# Rab12 – Ras-related protein Rab-12, Mus musculus

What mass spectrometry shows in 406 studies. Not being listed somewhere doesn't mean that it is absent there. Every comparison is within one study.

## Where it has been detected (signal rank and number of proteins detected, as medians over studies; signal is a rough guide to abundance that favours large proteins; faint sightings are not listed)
- subcutaneous adipose tissue: no. 670 of 8700 (1 study)
- visceral adipose tissue: no. 750 of 8700 (1 study)
- thalamus: no. 800 of 8800 (1 study)
- thoracic aorta: no. 1200 of 7900 (1 study)
- diaphragm: no. 1200 of 6100 (1 study)
- quadriceps muscle: no. 940 of 4000 (3 studies, 430 to 2300)
- muscle-tendon junction: no. 930 of 3400 (1 study)
- glomeruli: no. 1600 of 9700 (1 study)
- cardiomyocytes: no. 1000 of 3900 (2 studies, 890 to 1100)
- right ventricle: no. 1200 of 4900 (3 studies, 1100 to 1700)
- cortico-hippocampal neurons: no. 1100 of 3800 (1 study)
- nucleus pulposus: no. 1100 of 4300 (1 study)
- nucleus accumbens: no. 1300 of 5400 (1 study)
- kidney glomerulus: no. 1600 of 8800 (1 study)
- liver sinusoidal endothelial cells: no. 1500 of 6500 (1 study)
- hippocampal CA pyramidal cell layer: no. 1100 of 3800 (1 study)
- glomerular endothelial cells: no. 1200 of 4000 (1 study)
- left atrium: no. 1300 of 5300 (2 studies, 1000 to 1700)
- right atrium: no. 1500 of 5500 (2 studies, 980 to 2000)
- B16 cells: no. 1500 of 5600 (1 study)
- lung tumor: no. 1500 of 5500 (1 study)
- left ventricle: no. 1400 of 4700 (6 studies, 1100 to 2000)
- prefrontal cortex: no. 1500 of 5600 (4 studies, 1200 to 2600)
- mesangial cells: no. 1200 of 3500 (1 study)
- aorta: no. 1400 of 4400 (3 studies, 300 to 2700)
- soleus muscle: no. 1500 of 4800 (5 studies, 410 to 1800)
- heart left ventricle: no. 1200 of 3200 (4 studies, 770 to 1500)
- primary neurons: no. 2100 of 9200 (1 study)
- forebrain: no. 1900 of 7600 (1 study)
- dentate gyrus granule cell layer: no. 1300 of 3700 (1 study)
- late 2-cell embryo: no. 1600 of 5200 (2 studies, 1500 to 1600)
- fibroblasts: no. 2000 of 7900 (1 study)
- hippocampal neurons: no. 1900 of 7300 (2 studies, 1800 to 2100)
- midbrain: no. 1600 of 5100 (1 study)
- RAW264.7 cells: no. 1000 of 1900 (2 studies, 560 to 1500)
- striatum: no. 1800 of 5700 (7 studies, 570 to 2700)
- heart: no. 1500 of 4100 (27 studies, middle half 1300 to 1700)
- lung fibroblasts: no. 2000 of 7100 (1 study)
- embryo head: no. 2000 of 7400 (1 study)
- skeletal muscle: no. 1400 of 3600 (11 studies, middle half 1100 to 1900)
- lung: no. 1800 of 5700 (19 studies, middle half 1300 to 2200)
- hepatoma cells: no. 2200 of 8600 (1 study)
- gastrocnemius muscle: no. 1500 of 3800 (4 studies, 580 to 1900)
- ventral tegmental area: no. 1400 of 3200 (1 study)
- brain: no. 1800 of 5100 (41 studies, middle half 1400 to 2300)
- late 1-cell embryo: no. 1800 of 5200 (2 studies, 1800 to 1900)
- cortical astrocytes: no. 2100 of 6500 (1 study)
- KP-1 cells: no. 1500 of 3600 (1 study)
- cultured microglia: no. 2100 of 7000 (1 study)
- MII oocytes: no. 1900 of 5200 (2 studies, 1800 to 1900)
- muscle: no. 1500 of 3500 (2 studies, 1400 to 1700)
- GT1-7 cells: no. 1600 of 3700 (1 study)
- cerebral cortex: no. 2100 of 6500 (10 studies, middle half 1900 to 2300)
- olfactory bulb: no. 1800 of 4800 (2 studies, 1600 to 2100)
- hippocampus: no. 1800 of 4400 (38 studies, middle half 1500 to 2200)
- cortex: no. 2000 of 5400 (2 studies, 1900 to 2200)
- pulmonary artery smooth muscle cells: no. 1300 of 2200 (1 study)
- heart infarct border zone: no. 1500 of 2900 (1 study)
- mixed forebrain culture: no. 1600 of 3300 (1 study)
- cerebellum: no. 2200 of 6000 (7 studies, 1500 to 3800)
- frontal cortex: no. 2100 of 5400 (2 studies, 1900 to 2400)
- KPK cells: no. 1800 of 3700 (1 study)
- cortical neurons: no. 2100 of 5200 (8 studies, middle half 1900 to 2400)
- reticulocytes: no. 1500 of 2700 (1 study)
- rectus femoris muscle: no. 1500 of 2700 (1 study)
- brown adipose tissue: no. 2200 of 5300 (6 studies, 590 to 2900)
- primary myoblasts: no. 2300 of 6000 (1 study)
- C2C12 myotubes: no. 1800 of 3600 (3 studies, 1700 to 2300)
- brain endothelial cells: no. 2100 of 4900 (4 studies, 2000 to 2300)
- cultured hippocampal neurons: no. 2000 of 4400 (1 study)
- podocytes: no. 2300 of 5500 (2 studies, 1500 to 3100)
- hypothalamus: no. 2500 of 6300 (5 studies, 1700 to 2900)
- corpus callosum: no. 2300 of 5100 (2 studies, 2200 to 2400)
- tenocytes: no. 2500 of 6200 (1 study)
- cerebral microvessels: no. 1600 of 2300 (1 study)
- neuroblastoma tumor: no. 3000 of 8200 (2 studies, 2900 to 3200)
- retina: no. 2800 of 6700 (4 studies, 1300 to 3000)
- NSC-34 cells: no. 2700 of 6300 (1 study)
- pancreatic islets: no. 3200 of 8400 (3 studies, 1500 to 3700)
- embryonic fibroblasts: no. 2700 of 6400 (19 studies, middle half 2200 to 3000)
- macrophages: no. 2600 of 5500 (2 studies, 2300 to 2800)
- cortical neurons (Mus musculus with West Nile virus): no. 2400 of 4800 (1 study)
- astrocytes: no. 2900 of 6800 (2 studies, 1900 to 3800)
- cortical GFP-negative cells: no. 2200 of 3900 (2 studies, 1200 to 3100)
- BV-2 cells: no. 3100 of 8100 (1 study)
- neural retina: no. 2800 of 6200 (2 studies, 2300 to 3200)
- alveolar macrophages: no. 2200 of 4000 (1 study)
- liver endothelial cells: no. 2200 of 4100 (1 study)
- spinal cord stem cell cultures: no. 2500 of 4900 (1 study)
- spinal cord neural stem cells: no. 2600 of 5400 (1 study)
- bone marrow-derived dendritic cells (Mus musculus with Murine coronavirus): no. 1800 of 2600 (1 study)
- LLC cells: no. 2600 of 5500 (1 study)
- adipose tissue: no. 2900 of 6500 (1 study)
- cardiac outflow tract: no. 2800 of 6200 (1 study)
- ML-1 cells: no. 3000 of 7000 (1 study)
- gonadal white adipocytes: no. 3100 of 7600 (1 study)
- kidney tubules: no. 2900 of 6600 (1 study)
- sciatic nerve: no. 2900 of 6700 (4 studies, 2600 to 3200)
- bEnd.3 cells: no. 2600 of 5300 (2 studies, 2400 to 2800)
- forebrain excitatory neurons: no. 2500 of 4700 (1 study)
- NIH-3T3 cells: no. 2700 of 5700 (5 studies, 1600 to 2900)
- glomerulus: no. 2600 of 5100 (4 studies, 1200 to 3800)
- calvarial osteoblasts: no. 2500 of 4800 (1 study)
- bone marrow-derived macrophages: no. 2900 of 6200 (8 studies, middle half 2300 to 3400)
- pancreatic cancer organoids: no. 2600 of 5100 (1 study)
- tibialis anterior muscle: no. 2000 of 3000 (1 study)
- microglia: no. 3000 of 6300 (7 studies, 1500 to 3500)
- MEF cells: no. 2700 of 5100 (1 study)
- peritoneal macrophages: no. 3200 of 6800 (1 study)
- C2C12 cells: no. 3000 of 6100 (2 studies)
- mIMCD3 cells: no. 2800 of 5400 (1 study)
- skin fibroblasts: no. 2800 of 5400 (1 study)
- pericytes: no. 2800 of 5000 (1 study)
- circle of Willis: no. 2500 of 4000 (1 study)
- small cell lung cancer cells: no. 3100 of 5700 (1 study)
- dentate gyrus: no. 2800 of 4700 (1 study)
- gonadal adipose tissue: no. 3300 of 6400 (1 study)
- kidney: no. 3200 of 6000 (13 studies, middle half 2400 to 3800)
- B16-F10 cells: no. 3600 of 7400 (1 study)
- Hepa 1-6 cells: no. 3300 of 6100 (2 studies, 2900 to 3800)
- Neuro-2a cells: no. 3600 of 7200 (2 studies, 3300 to 4000)
- MH22a cells: no. 3500 of 6300 (1 study)
- colon: no. 4000 of 8200 (4 studies, 2000 to 5000)
- splenic red pulp macrophages: no. 3500 of 6400 (1 study)
- MIN6 cells: no. 4100 of 8300 (1 study)
- CD8+ T cells: no. 3900 of 7700 (2 studies, 3300 to 4500)
- N9 microglia: no. 3600 of 6300 (1 study)
- hepatocytes: no. 3800 of 7100 (2 studies, 3100 to 4400)
- ovary: no. 3800 of 6900 (2 studies, 3000 to 4500)
- IMG microglial cells: no. 4000 of 7700 (2 studies, 3600 to 4400)
- subcutaneous white adipose tissue: no. 3600 of 6100 (3 studies, 2900 to 3900)
- liver: no. 3600 of 6200 (30 studies, middle half 2900 to 4100)
- spinal cord macrophages: no. 4200 of 8400 (1 study)
- neocortex: no. 3300 of 5100 (1 study)
- testis: no. 4100 of 7800 (4 studies, 2300 to 4400)
- pancreatic cancer cells: no. 3900 of 7100 (1 study)
- epididymal white adipose tissue: no. 3700 of 6200 (3 studies, 1800 to 3700)
- cancer-associated fibroblasts: no. 3500 of 5500 (1 study)
- stomach: no. 4200 of 7700 (3 studies, 3700 to 4800)
- preosteoclasts: no. 3600 of 5600 (1 study)
- dorsal root ganglion: no. 4300 of 7900 (3 studies, 2100 to 4400)
- muscle stem cells: no. 3700 of 5900 (2 studies, 2800 to 4700)
- spleen: no. 4400 of 7800 (8 studies, middle half 3700 to 5200)
- mast cells: no. 4100 of 6600 (1 study)
- thymus: no. 4600 of 7900 (2 studies, 4000 to 5100)
- hematopoietic progenitor cells: no. 4500 of 6600 (1 study)
- spermatogonia: no. 5000 of 7300 (1 study)
- large intestine: no. 5100 of 7300 (1 study)

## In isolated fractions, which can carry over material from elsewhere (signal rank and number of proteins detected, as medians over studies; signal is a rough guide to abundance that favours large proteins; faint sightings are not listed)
- B16-F10 cells, extracellular vesicles: no. 110 of 1300 (1 study)
- cultured cancer cell lines, extracellular vesicles: no. 140 of 1400 (1 study)
- cerebellum, synaptic membranes: no. 240 of 3000 (1 study)
- hippocampus, cytosol: no. 410 of 7800 (1 study)
- striatum, synaptosomes: no. 480 of 7800 (1 study)
- cerebral cortex, cytosol: no. 490 of 8200 (1 study)
- hippocampus, synaptic membranes: no. 320 of 2900 (1 study)
- Melan-A cells, extracellular vesicles: no. 240 of 830 (1 study)
- gastrocnemius muscle, soluble fraction: no. 600 of 4300 (1 study)
- cerebral cortex, synaptosomes: no. 730 of 6400 (2 studies, 360 to 1100)
- hippocampus, synaptosomes: no. 790 of 6400 (2 studies, 390 to 1200)
- brain microvessels, microvascular fragments: no. 970 of 9100 (1 study)
- cerebral cortex, synaptoneurosomes: no. 970 of 8600 (1 study)
- dermal microvascular endothelial cells, extracellular vesicles: no. 640 of 3300 (1 study)
- cortical neuron neurites, neurites: no. 880 of 4500 (1 study)
- striatum, synaptic membranes: no. 710 of 2400 (1 study)
- heart, mitochondria: no. 810 of 3000 (1 study)
- embryonic stem cells, chromatin: no. 1300 of 7900 (1 study)
- brown adipose tissue, mitochondria: no. 1000 of 4300 (1 study)
- heart left ventricle, soluble fraction: no. 980 of 3800 (1 study)
- heart, membranes: no. 1200 of 4900 (1 study)
- cortical neuron soma, soma: no. 1300 of 5800 (1 study)
- brain, membranes: no. 1300 of 4600 (1 study)

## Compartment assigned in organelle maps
- endoplasmic reticulum-golgi intermediate compartment and cis-golgi: cortical neurons

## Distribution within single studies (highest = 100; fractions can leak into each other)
- brain 100, kidney 41, liver 37
- 4-cell embryo 100, late 2-cell embryo 94, late 1-cell embryo 80, MII oocytes 78, down to blastocyst 25
- muscle-tendon junction 100, skeletal muscle 91, tendon 18
- brain 100, kidney 51, liver 48
- lung 100, brain 71, skeletal muscle 57, heart 50, down to liver 16
- dorsal spinal cord 100, sciatic nerve 87, dorsal root ganglion 53, paw skin 43
- fractions of neural stem cells: nucleus 100, whole 83, cytosol 45
- fractions of 4T1 cells: small extracellular vesicles 100, blebbisomes 76, large extracellular vesicles 66, 2800 g pellet 59, down to motile vesicles 32

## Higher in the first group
- Compound 27 Elovl1 inhibitor (7 days) vs vehicle, in membrane fraction of bone marrow cells from INR leukemic mice co-cultured with bone marrow endothelial cells: 1.9× (n=3)
- CD3/CD28 activation for 24 h vs non-stimulated, empty vector, in primary CD4+ T cells from mice transduced with an empty vector: quantified only in Control 24 h (n=4)
- CD3/CD28 activation for 48 h vs non-stimulated, empty vector, in primary CD4+ T cells from mice transduced with an empty vector: quantified only in Control 48 h (n=4)
- Pex2 knockout vs control, in cerebral cortex of 10-day-old mice: 1.8× (n=5)
- CYLD-deficient vs wild-type, day 3 of reprogramming, in mouse embryonic fibroblasts and early iPSC colonies during reprogramming with Yamanaka factors: 1.7× (n=3)
- CYLD-deficient vs wild-type, day 4 of reprogramming, in mouse embryonic fibroblasts and early iPSC colonies during reprogramming with Yamanaka factors: 1.6× (n=3)
- 2i + LIF medium vs serum + LIF medium, in 46C mouse embryonic stem cells: 1.8× (n=2)
- Ssbp1 knockout vs control, in ultrapure mitochondria isolated from hearts of 17-week-old mice: 1.4× (n=5)
- LPS (100 ng/ml, 24 h) vs untrained, in macrophages differentiated in culture from mouse Hoxb8 progenitors with M-CSF: 1.6× (n=4)
- poly(I:C) (10 µg/ml, 24 h) vs untrained, in macrophages differentiated in culture from mouse Hoxb8 progenitors with M-CSF: 1.9× (n=4)
- E15.5 vs E14, in neocortex lysate of CD-1 mice: 1.9× (n=3)
- cycloheximide vs control, in mouse NIH/3T3 fibroblasts: 1.7× (n=4)
- postnatal day 5 vs day 2, in oocytes isolated from mouse ovaries: 1.8× (n=6)
- zygotene vs leptotene spermatocytes, in sorted male germ cells from mouse testis: 2.3× (n=3)
- early pachytene vs zygotene spermatocytes, in sorted male germ cells from mouse testis: 1.7× (n=3)
- Mov10l1 conditional knockout vs littermate control, in testes of adult mice: 1.9× (n=5)

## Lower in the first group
- Mtch2 siRNA knockdown vs control siRNA, in mitochondria isolated from immortalized mouse brown adipocytes differentiated in culture: 1.6× (n=4)
- DSS colitis day 38 vs healthy, in decellularized extracellular matrix of colon from mice: 2.1× (n=5)
- day 3 vs day 0 of reprogramming, wild-type, in mouse embryonic fibroblasts and early iPSC colonies during reprogramming with Yamanaka factors: 1.9× (n=3)
- Clpp knockout vs control, both with non-targeting siRNA, in immortalized mouse embryonic fibroblasts: quantified only in control (n=3)
- Clpp knockout plus Lonp1 knockdown vs control, in immortalized mouse embryonic fibroblasts: quantified only in control (n=3)
- XO vs XX wild type, in female 1.8 XX mouse embryonic stem cells: 2× (n=6)
- COX10 knockout vs wild type, in gastrocnemius muscle of adult male mice: 1.7× (n=3)
- Bud23 knockout (Mck-Cre) vs Cre-negative littermate control, in hearts of 26-day-old Bud23 fl/fl mice: 1.6× (n=3)
- heterozygous Chchd10 mutant knock-in vs wild type, in heart tissue of mice: 1.8× (n=4)
- Rbm20 R636Q knock-in vs wild type, in NP-40 soluble fraction of left ventricles of 14-17 week old mice: 1.3× (n=6)
- bleomycin vs saline, in Vcan heterozygous mice, in lung tissue of mice: 2.2× (n=3)
- bleomycin (21 days) vs PBS, in wild type, in lung of adult C57BL/6J mice: 1.4× (n=3)
- 4F mini-oocytes (day 21) vs in vivo fully grown oocytes, in oocyte-like cells (mini-oocytes) induced in culture from mouse embryonic stem cells vs fully grown oocytes collected from ovaries of mice: 2.6× (n=3)
- anoxia vs normoxia, both in soft collagen matrix, in NIH 3T3 mouse fibroblasts embedded in 3D collagen type I matrices: 2× (n=3)
- Pkp2 conditional knockout vs control, in right ventricle of mice: 1.4× (n=5)
- Rab12 knockout vs wild type, in striatal synaptosomes of adult mice: 3.4× (n=4)
- Rab12 knockout vs wild type, in striatal tissue of adult mice: 3.2× (n=4)
- young plasma sEV injection vs PBS injection, in testis of 21-month-old male C57BL/6J mice: 2.1× (n=4)

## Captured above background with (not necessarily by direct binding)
- astrocyte TurboID endfoot pull-down vs tdTomato control pull-down, both PBS-injected, in streptavidin pull-downs of biotinylated proteins from isolated cortical blood vessels of adult mice with astrocyte-specific AAV expression: quantified only in TurboID PBS (n=3)
- astrocyte TurboID endfoot pull-down vs tdTomato control pull-down, both LPS-injected, in streptavidin pull-downs of biotinylated proteins from isolated cortical blood vessels of adult mice with astrocyte-specific AAV expression: quantified only in TurboID LPS (n=3)

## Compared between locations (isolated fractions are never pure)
- MoVes vs small EVs, in extracellular vesicles from mouse 4T1 breast cancer cells: 2.8× lower (n=3)
- MoVes vs large EVs, in extracellular vesicles from mouse 4T1 breast cancer cells: 2.4× lower (n=3)
- brain capillary fraction vs whole brain lysate, in Mus musculus: 2.3× lower (n=4)
- isolated brain endothelial cells vs full brain tissue, in Mus musculus: 1.6× higher (n=4)
- dorsal spinal cord vs dorsal root ganglia, in Mus musculus: 1.9× higher (n=6)
- kidney vs brain, in Mus musculus: 2.5× lower (n=2)
- kidney vs brain, in Mus musculus: 2× lower (n=2)
- liver vs brain, in Mus musculus: 2.7× lower (n=2)
- liver vs brain, in Mus musculus: 2.1× lower (n=2)
- nucleus vs cytosol, in mouse neural stem cells: 2.1× higher (n=4)
- podocytes vs endothelial cells, in Mus musculus: 1.6× lower (n=5)
- tendon vs central muscle, in soleus muscle of mice, dissected into parts: 4.7× lower (n=4)
- tendon vs muscle-tendon junction, in soleus muscle of mice, dissected into parts: 4.4× lower (n=4)

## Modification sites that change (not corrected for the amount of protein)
- S15 phosphorylation (P35283): wild-type ULK1 vs kinase-dead ULK1, in mouse embryonic fibroblast lysate immobilized on beads, on-bead in vitro kinase assay: 8.3× higher (n=3)
- S15 phosphorylation (P35283): compound 258 (30 min) vs vehicle (30 min), in muscle bundles of mice: 2× higher (n=5)
- S20 phosphorylation (P35283): dexamethasone vs untreated, both insulin-stimulated, in mouse 3T3-L1 adipocytes differentiated in culture: 1.5× lower (n=4)
- S20 phosphorylation (P35283): dexamethasone vs untreated, both unstimulated, in mouse 3T3-L1 adipocytes differentiated in culture: 2.5× lower (n=4)
- S20 phosphorylation (P35283): ruxolitinib and EPO vs EPO alone, wild-type JAK2, in mouse Ba/F3 pro-B cells expressing JAK2: 6.1× higher (n=4)
- S20 phosphorylation (P35283): 32 °C vs 37 °C, both in 350 mOsm/l medium, in quiescent primary lung fibroblasts from mice, grown to confluence in culture: 1.3× higher (n=2)